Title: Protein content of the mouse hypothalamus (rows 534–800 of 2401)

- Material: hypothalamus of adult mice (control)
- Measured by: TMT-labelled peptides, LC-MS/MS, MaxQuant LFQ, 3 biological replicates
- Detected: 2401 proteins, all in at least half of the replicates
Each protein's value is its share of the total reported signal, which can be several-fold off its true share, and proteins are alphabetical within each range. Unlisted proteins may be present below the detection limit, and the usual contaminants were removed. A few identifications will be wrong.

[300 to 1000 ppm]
- Acadl
- Acot13
- Actr2
- Apoa1
- Asrgl1
- Bcas1
- C1qbp
- Cand1
- Dock9
- Echs1
- Etfb
- Map4
- Napg
- Ndufa2
- Ndufc2
- Necap1
- Nipsnap1
- Pcbp2
- Pdxp
- Phf24
- Prxl2a
- Psap
- Rab1b
- Rps26
- Scamp5
- Septin8
- Slc1a4
- Timm10

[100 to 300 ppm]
- Aak1
- Abr
- Acat2
- Actn1
- Agpat5
- Ahcy
- Ahsa1
- Akr7a2
- Alad
- Alcam
- Aldh2
- Aldh6a1
- Aldh7a1
- Anxa6
- Apoe
- Apoo
- Arhgap1
- Arl8a
- Arpc1a
- Arpc3
- Arpc4
- Ass1
- Atl1
- Atox1
- Atp8a1
- Auh
- Baiap2
- Bcan
- Bcap31
- Bcl2l13
- Bdh1
- Bpnt1
- Cadm1
- Cadm2
- Cadm4
- Camkv
- Cap2
- Capzb
- Cbr3
- Cct3
- Cct4
- Cct7
- Cd200
- Cd9
- Cdh13
- Cds2
- Cep170
- Chchd3
- Cndp2
- Cnn3
- Cops3
- Coro1b
- Cpe
- Cpne6
- Ctbp1
- Ctnna2
- Ctsb
- Ctsd
- Cttn
- Cyb5r3
- Dctn2
- Ddx1
- Ddx39b/Ddx39a
- Ddx5
- Dnajc11
- Dnpep
- Dst
- Eif2s3x/Eif2s3y
- Eif3e
- Eif4a2
- Eif4g1
- Elavl2
- Elmo1
- Ensa
- Esd
- Etfa
- Fabp3
- Fasn
- Fdps
- Flot1
- Fxyd7
- Gabra1
- Gad1
- Gale
- Gcn1
- Gdap1l1
- Gja1
- Glod4
- Gls
- Gnai1
- Gnas
- Gnaz
- Grhpr
- Gsta4
- H2az2/H2az1
- Hadha
- Hagh
- Hap1
- Hdhd2
- Hepacam
- Hint2
- Hnrnpl
- Hnrnpul2
- Hsph1
- Idh2
- Impa1
- Iqsec1
- Itpa
- Jup
- Kcnj10
- Kgd4
- Khdrbs1
- Kif5c
- Ktn1
- Kynu
- L1cam
- Lancl1
- Letm1
- Macroh2a1
- Mal2
- Manf
- Maob
- Marcksl1
- Matr3
- Mecp2
- Micos13
- Myl6
- Myo5a
- Ncam2
- Ndrg1
- Ndufb1
- Ndufb8
- Ndufs7
- Nipsnap2
- Npepps
- Opa1
- Oxr1
- Pafah1b1
- Pak1
- Pcmt1
- Pdhx
- Pfkl
- Pgd
- Phgdh
- Phyhipl
- Ppa1
- Ppid
- Ppp1r1b
- Prkcsh
- Prmt5
- Prps1
- Psip1
- Psma1
- Psma4
- Psma5
- Psma7
- Ptma
- Ptms
- Ptpa
- Purb
- Rab35
- Rack1
- Rad23b
- Rala
- Ranbp1
- Rap1gap
- Rap2b
- Rasal1
- Rhot1
- Rimoc1
- Rpl10/Rpl10l
- Rpl12
- Rpl13
- Rpl14
- Rpl15
- Rpl23a
- Rpl26
- Rpl28
- Rpl3
- Rpl30
- Rpl4
- Rpl7
- Rpl7a
- Rpl8
- Rplp0
- Rplp1
- Rps13
- Rps14
- Rps16
- Rps18
- Rps19
- Rps2
- Rps20
- Rps3
- Rps3a
- Rps4x
- Rps6
- Rps8
- Rpsa
- Rufy3
- Scai
- Scamp1
- Sec22b
- Serpina1b
- Set
- Sfxn1
- Sfxn5
- Sh3bgrl2
- Sh3bgrl3
- Skp1
- Slc17a7
- Slc2a1
- Slc8a2
- Snap47
- Srcin1
- Srsf3
- St13
- Taldo1
- Tcp1
- Tecr
- Timm9
- Tmem30a
- Tollip
- Tom1l2
- Tomm22
- Tomm70
- Tprg1l
- Tsn
- Ttyh1
- Twf1
- Txnl1
- Ube2d3
- Ubqln2
- Uqcrq
- Vgf
- Vim
- Wars1
- Wdr37
- Wdr7